## Ribosomal protein L10 (rpl10), Xenopus tropicalis [A0A803KHS9]

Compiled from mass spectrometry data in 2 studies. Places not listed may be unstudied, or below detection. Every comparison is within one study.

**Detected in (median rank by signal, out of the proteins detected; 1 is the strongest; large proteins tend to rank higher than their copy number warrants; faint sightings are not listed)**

* embryo [no. 160 of 1900 (1 study)]
* toe tip [no. 420 of 2300 (1 study)]
* toe tip with claw [no. 490 of 2100 (1 study)]
* back skin [no. 580 of 2100 (1 study)]